**SCH9 – Serine/threonine-protein kinase SCH9, Saccharomyces cerevisiae**

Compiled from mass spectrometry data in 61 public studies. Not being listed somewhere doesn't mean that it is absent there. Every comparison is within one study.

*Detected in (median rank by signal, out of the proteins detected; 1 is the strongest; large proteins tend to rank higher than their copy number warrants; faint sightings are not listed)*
- cultured cells	rank 1600 of 3500 (55 studies, middle half 1400 to 2000)

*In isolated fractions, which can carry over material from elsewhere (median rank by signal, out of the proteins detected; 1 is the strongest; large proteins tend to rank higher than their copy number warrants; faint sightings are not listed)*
- cultured cells, ribosomes	rank 520 of 1900 (1 study)
- cultured cells, chromatin	rank 930 of 4300 (2 studies, 630 to 1200)

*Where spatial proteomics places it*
- cytosol	yeast cells

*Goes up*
- Saccharomyces cerevisiae chemostat cultures at dilution rate 0.2 per hour; nitrogen limitation (C/N 30) vs carbon limitation: 1.8x (n=2)
- Saccharomyces cerevisiae chemostat cultures at dilution rate 0.2 per hour; nitrogen limitation (C/N 50) vs carbon limitation: 1.9x (n=2)
- Saccharomyces cerevisiae chemostat cultures at dilution rate 0.2 per hour; nitrogen limitation (C/N 115) vs carbon limitation: 2.4x (n=2)
- Saccharomyces cerevisiae cells; Hsf1 depletion with Msn2/Msn4 deletion vs wild type, at 37 °C for 60 min: 3x (n=3)
- Saccharomyces cerevisiae anchor-away strain cells; 42 °C for 30 min vs 25 °C, control strain: 1.9x (n=3)
- Saccharomyces cerevisiae anchor-away strain cells; 42 °C for 30 min vs 25 °C, Hsf1-depleted Msn2/4-deleted cells: 2.6x (n=3)
- Saccharomyces cerevisiae anchor-away strain cells; Hsf1 depletion with Msn2/Msn4 deletion vs control strain, at 37 °C for 30 min: 1.9x (n=3)

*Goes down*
- soluble fraction of Saccharomyces cerevisiae cultures; 46 °C for 10 min vs 25 °C: 10x (n=3)
- whole-cell extracts of Saccharomyces cerevisiae cells sorted by replicative age; replicatively aged vs young cells, both in normal 2% dextrose: 6.9x (n=3)
- Saccharomyces cerevisiae cells; Hsf1 depletion with Msn2/Msn4 deletion vs wild type, at 42 °C for 60 min: 5.4x (n=3)
- W303 Saccharomyces cerevisiae cells synchronized in G1 with alpha factor and released; nocodazole mitotic arrest (90 min) vs early S-phase (30 min) after release from G1: 2.1x (n=3)

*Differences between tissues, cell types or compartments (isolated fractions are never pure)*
- Saccharomyces cerevisiae cells expressing Rtn1 bait grown in SCD complete medium; Rtn1-isolated ER membranes vs whole cell lysate: 2.2x higher (n=3)

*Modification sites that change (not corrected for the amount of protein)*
- S160 phosphorylation (P11792): Saccharomyces cerevisiae wild-type cells grown in synthetic dextrose complete medium; nitrogen starvation vs exponential growth, wild type: 2.5x lower (n=6)
- S160 phosphorylation (P11792): Saccharomyces cerevisiae BY4741 cells; starvation vs exponential growth: 2.9x lower (n=2)
- S163 phosphorylation (P11792): Saccharomyces cerevisiae cells grown in synthetic dextrose complete medium; rapamycin for 1 h vs untreated, in npr1 deletion cells: 1.7x lower (n=3)
- S163 phosphorylation (P11792): Saccharomyces cerevisiae wild-type cells grown in synthetic dextrose complete medium; nitrogen starvation vs exponential growth, wild type: 2.5x lower (n=6)
- S163 phosphorylation (P11792): Saccharomyces cerevisiae BY4741 cells; starvation vs exponential growth: 2.9x lower (n=2)
- S288 phosphorylation (P11792): Saccharomyces cerevisiae cells grown in SD medium; 8 days of starvation vs exponential growth, both untreated: 2.7x higher (n=3)
- S288 phosphorylation (P11792): Saccharomyces cerevisiae wild-type cells grown in synthetic dextrose complete medium; nitrogen starvation vs exponential growth, wild type: 3x lower (n=6)
- S289 phosphorylation (P11792): Saccharomyces cerevisiae wild-type cells grown in synthetic dextrose complete medium; nitrogen starvation vs exponential growth, wild type: 2x lower (n=6)
- S290 phosphorylation (P11792): Saccharomyces cerevisiae cells grown in synthetic dextrose complete medium; rapamycin for 1 h vs untreated, in npr1 deletion cells: 1.8x lower (n=3)
- S290 phosphorylation (P11792): Saccharomyces cerevisiae cells grown in SD medium; 8 days of starvation vs exponential growth, both untreated: quantified only in exponential untreated (n=3)
- S290 phosphorylation (P11792): Saccharomyces cerevisiae cells grown in SD medium; heat shock vs exponential growth, both untreated: 2.7x lower (n=3)
- S290 phosphorylation (P11792): Saccharomyces cerevisiae wild-type cells grown in synthetic dextrose complete medium; nitrogen starvation vs exponential growth, wild type: 1.6x lower (n=6)
- S297 phosphorylation (P11792): Saccharomyces cerevisiae wild-type cells grown in synthetic dextrose complete medium; nitrogen starvation vs exponential growth, wild type: 2.3x lower (n=6)
- S299 phosphorylation (P11792): Saccharomyces cerevisiae wild-type cells grown in synthetic dextrose complete medium; nitrogen starvation vs exponential growth, wild type: 3x lower (n=6)
- S300 phosphorylation (P11792): Saccharomyces cerevisiae cells grown in synthetic dextrose complete medium; rapamycin for 1 h vs untreated, in npr1 deletion cells: 3.5x lower (n=3)
- S300 phosphorylation (P11792): Saccharomyces cerevisiae wild-type cells grown in synthetic dextrose complete medium; nitrogen starvation vs exponential growth, wild type: 3.5x lower (n=6)
- S309 phosphorylation (P11792): Saccharomyces cerevisiae wild-type cells grown in synthetic dextrose complete medium; nitrogen starvation vs exponential growth, wild type: 2.9x lower (n=6)
- S469 phosphorylation (P11792): Saccharomyces cerevisiae wild-type cells grown in synthetic dextrose complete medium; nitrogen starvation vs exponential growth, wild type: 2.4x lower (n=6)
- S711 phosphorylation (P11792): Saccharomyces cerevisiae cells grown in synthetic dextrose complete medium; rapamycin for 1 h vs untreated, in npr1 deletion cells: 8x lower (n=3)
- S711 phosphorylation (P11792): Saccharomyces cerevisiae wild-type cells grown in synthetic dextrose complete medium; nitrogen starvation vs exponential growth, wild type: 4.7x lower (n=6)
- S726 phosphorylation (P11792): Saccharomyces cerevisiae cells grown in SD medium; 8 days of starvation vs exponential growth, both untreated: 18x lower (n=3)
- S726 phosphorylation (P11792): Saccharomyces cerevisiae cells grown in SD medium; heat shock vs exponential growth, both untreated: 2.6x lower (n=3)
- S726 phosphorylation (P11792): Saccharomyces cerevisiae BY4741 cells; starvation vs exponential growth: 20x lower (n=2)
- T422 phosphorylation (P11792): Saccharomyces cerevisiae cells grown in synthetic dextrose complete medium; rapamycin for 1 h vs untreated, in npr1 deletion cells: 2.1x lower (n=3)
- T570 phosphorylation (P11792): Saccharomyces cerevisiae BY4741 cells; starvation vs exponential growth: 5.2x lower (n=2)
- T723 phosphorylation (P11792): Saccharomyces cerevisiae cells grown in synthetic dextrose complete medium; rapamycin for 1 h vs untreated, in npr1 deletion cells: 8.3x lower (n=3)
- T723 phosphorylation (P11792): Saccharomyces cerevisiae cells grown in SD medium; 8 days of starvation vs exponential growth, both untreated: quantified only in exponential untreated (n=3)
- T723 phosphorylation (P11792): Saccharomyces cerevisiae cells grown in SD medium; heat shock vs exponential growth, both untreated: 3.9x lower (n=3)
- T723 phosphorylation (P11792): Saccharomyces cerevisiae wild-type cells grown in synthetic dextrose complete medium; nitrogen starvation vs exponential growth, wild type: 2.5x lower (n=6)
- T723 phosphorylation (P11792): Saccharomyces cerevisiae BY4741 cells; starvation vs exponential growth: 38x lower (n=2)
- T737 phosphorylation (P11792): Saccharomyces cerevisiae cells grown in synthetic dextrose complete medium; rapamycin for 1 h vs untreated, in npr1 deletion cells: 11x lower (n=3)